# Vldlr – Very low-density lipoprotein receptor in Mus musculus

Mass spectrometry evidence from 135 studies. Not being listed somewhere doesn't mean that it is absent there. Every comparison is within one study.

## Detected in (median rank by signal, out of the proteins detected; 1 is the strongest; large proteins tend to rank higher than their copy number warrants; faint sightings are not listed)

  podocytes  rank 1300 of 7400 (1 study)
  lung fibroblasts  rank 1500 of 7100 (1 study)
  cerebrospinal fluid  rank 860 of 1900 (3 studies, 750 to 1000)
  cardiomyocytes  rank 1500 of 5800 (2 studies, 1400 to 1700)
  Y1 cells  rank 1200 of 3400 (1 study)
  heart left ventricle  rank 1600 of 4600 (4 studies, 1300 to 1800)
  Purkinje cells  rank 1300 of 2600 (1 study)
  right ventricle  rank 1900 of 4900 (3 studies, 1900 to 2200)
  heart  rank 1900 of 4700 (20 studies, middle half 1500 to 2400)
  left ventricle  rank 2000 of 4900 (4 studies, 1700 to 2100)
  adipose tissue  rank 2300 of 6500 (1 study)
  diaphragm  rank 2400 of 6100 (1 study)
  cortex  rank 2500 of 6700 (1 study)
  mini-oocytes  rank 2400 of 6000 (1 study)
  hepatoma cells  rank 3000 of 8600 (1 study)
  cortical neurons  rank 2800 of 6900 (3 studies, 2500 to 3500)
  heart infarct border zone  rank 1800 of 2900 (1 study)
  brown adipose tissue  rank 2300 of 4700 (7 studies, 640 to 2700)
  thoracic aorta  rank 3200 of 7900 (1 study)
  quadriceps muscle  rank 2300 of 4200 (2 studies, 2100 to 2600)
  subcutaneous adipose tissue  rank 3500 of 8700 (1 study)
  cerebellum  rank 3100 of 6600 (5 studies, 2000 to 3800)
  left atrium  rank 2800 of 5300 (2 studies, 2300 to 3300)
  Th2 cells  rank 3300 of 7200 (1 study)
  cortical neurons (Mus musculus with West Nile virus)  rank 2700 of 4800 (1 study)
  right atrium  rank 2900 of 5500 (2 studies, 2300 to 3400)
  epididymal white adipose tissue  rank 3100 of 6200 (3 studies, 1800 to 3900)
  hippocampal neurons  rank 3500 of 8000 (1 study)
  soleus muscle  rank 2800 of 5000 (3 studies, 1500 to 2900)
  lymph node T cells  rank 3500 of 7000 (1 study)
  hippocampus  rank 3400 of 6700 (10 studies, middle half 2700 to 3600)
  thalamus  rank 3900 of 8800 (1 study)
  gastrocnemius muscle  rank 2700 of 4100 (3 studies, 1700 to 2800)
  small cell lung cancer cells  rank 3200 of 5700 (1 study)
  skeletal muscle  rank 3000 of 5200 (4 studies, 2000 to 3700)
  MIN6 cells  rank 3900 of 8300 (1 study)
  striatum  rank 3800 of 7800 (3 studies, 2600 to 4400)
  visceral adipose tissue  rank 4000 of 8700 (1 study)
  cerebral cortex  rank 3600 of 6900 (6 studies, 2300 to 4700)
  brain  rank 3700 of 6900 (16 studies, middle half 3500 to 4100)
  dentate gyrus  rank 3100 of 4700 (1 study)
  retina  rank 4000 of 7300 (3 studies, 3100 to 4100)
  neural retina  rank 3800 of 6200 (2 studies, 3700 to 4000)
  prefrontal cortex  rank 3900 of 6200 (3 studies, 3500 to 4000)
  kidney  rank 4400 of 8100 (4 studies, 2700 to 5200)
  mIMCD3 cells  rank 3700 of 5500 (1 study)
  gonadal white adipocytes  rank 4300 of 7600 (1 study)
  subcutaneous white adipose tissue  rank 4300 of 7100 (2 studies, 4200 to 4300)
  spinal cord  rank 4300 of 6900 (1 study)
  lung  rank 5000 of 9100 (2 studies, 4000 to 6100)
  primary neurons  rank 5100 of 9200 (1 study)
  gonadal adipose tissue  rank 4300 of 6400 (1 study)
  pancreatic islets  rank 5000 of 8500 (2 studies, 4400 to 5600)
  embryonic fibroblasts  rank 5000 of 8300 (2 studies, 4900 to 5100)
  Hepa 1-6 cells  rank 4900 of 7800 (1 study)
  pancreas  rank 5000 of 7900 (1 study)
  liver  rank 6200 of 11000 (1 study)
  kidney glomerulus  rank 5800 of 8800 (1 study)

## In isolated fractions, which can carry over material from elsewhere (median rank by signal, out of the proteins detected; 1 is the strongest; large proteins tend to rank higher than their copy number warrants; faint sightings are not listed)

  8661 pancreatic cancer cells, culture medium  rank 330 of 2600 (1 study)
  MC38 cells, culture medium  rank 300 of 1800 (1 study)
  brain endothelial cells, culture medium  rank 340 of 2000 (1 study)
  reprogrammed hepatocytes, culture medium  rank 320 of 1700 (1 study)
  3T3-J2 fibroblasts, culture medium  rank 290 of 1100 (1 study)
  heart, membranes  rank 890 of 4900 (1 study)
  9091 pancreatic cancer cells, culture medium  rank 740 of 2700 (1 study)
  heart left ventricle, soluble fraction  rank 1100 of 5500 (1 study)
  gastrocnemius muscle, soluble fraction  rank 1000 of 4300 (1 study)
  bone marrow, membranes  rank 2100 of 8900 (1 study)
  small intestinal epithelial cells, membranes  rank 1900 of 6400 (1 study)
  cerebral cortex, synaptoneurosomes  rank 2400 of 8600 (1 study)

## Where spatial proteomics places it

  plasma membrane  cortical neurons

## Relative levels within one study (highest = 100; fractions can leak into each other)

  brain 100, kidney 86, liver 54

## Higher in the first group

  low-quality vs standard-quality feeder layer, medium at 16 h — conditioned medium of lethally irradiated mouse 3T3-J2 fibroblast feeder cells — 2.2× (n=3)
  high-fat diet-induced obesity vs chow-fed control — inguinal white adipose tissue of adult male C57BL/6J mice — 3.6× (n=5)
  32 °C vs 37 °C, both in 350 mOsm/l medium — quiescent primary lung fibroblasts from mice, grown to confluence in culture — 1.6× (n=2)
  high-fat diet vs control diet — subcutaneous white adipose tissue of adult male C57BL/6 mice — 4× (n=6)
  high-fat diet in low responders vs control diet — subcutaneous white adipose tissue of adult male C57BL/6 mice — 3.5× (n=5)
  cold (5 °C) vs thermoneutral (30 °C), 3 weeks — subcutaneous white adipose tissue of male C57BL/6J mice — 1.9× (n=5)

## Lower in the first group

  trametinib plus nintedanib (3 days) vs untreated — secreted proteins in concentrated culture supernatant of mouse 9091 pancreatic cancer cells — 19× (n=3)
  trametinib plus nintedanib (7 days) vs untreated — secreted proteins in concentrated culture supernatant of mouse 9091 pancreatic cancer cells — 13× (n=3)
  high-fat diet vs normal chow diet — interscapular brown adipose tissue of mice — 1.5× (n=4)
  Emc3 knockout vs floxed control — brown adipose tissue of mice — 2.4× (n=3)
  oxaliplatin (25 uM, 48 h) vs vehicle — cultured dorsal root ganglion explants of adult wild-type mice — 2.4× (n=4)
  medium from Atg7 knockout adipocytes vs medium from wild type adipocytes, both on high-fat diet — medium conditioned for 24 h by gonadal white adipose tissue adipocytes from high-fat-diet-fed mice — 4× (n=4)
  transverse aortic constriction (7 days) vs sham surgery (7 days) — heart tissue of adult mice — 1.3× (n=4)
  Barth syndrome model vs wild type, both given solvent — heart tissue of mice — 4.1× (n=3)
  Rbm20 P635L knock-in vs wild type — NP-40 soluble fraction of left ventricles of 14-17 week old mice — 1.4× (n=6)
  Rbm20 R636Q knock-in vs wild type — NP-40 soluble fraction of left ventricles of 14-17 week old mice — 1.4× (n=6)
  sepsis-associated acute kidney injury vs sepsis without kidney injury, both 24 h after LPS — kidney of adult male C57BL/6 mice — 5.4× (n=6)
  cerulein-induced acute pancreatitis vs sham — pancreas of mice — 1.6× (n=6)
  BB94 vs DMSO — conditioned medium of cultured pancreatic cancer cells derived from KPCP mouse tumors — 11× (n=3)
  chronic hypoxia vs standard chow diet (normoxia) — right ventricle of adult mice — 1.6× (n=4)

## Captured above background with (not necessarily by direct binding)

  light irradiation (100 mA) vs no light — biotin-labeled proteins enriched from mouse cerebellum after in vivo photo-proximity labeling with GRID2 nanobody Nb381-DBF and labeling reagent 3 (Hyd-PEG4-dBt) — 4.6× (n=2)
  anti-IgLON5 antibody-induced IgLON5 cluster proximity labeling vs control IgG labeling — primary hippocampal neurons from wild-type neonatal mice cultured to DIV12, biotinylated by antibody-guided proximity labeling — 5.4× (n=4)

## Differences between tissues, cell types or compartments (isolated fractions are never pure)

  cranial vs spinal motor neurons, both untreated at 0 h — Mus musculus — 1.7× lower (n=2)
  liver vs brain — Mus musculus — 1.9× lower (n=2)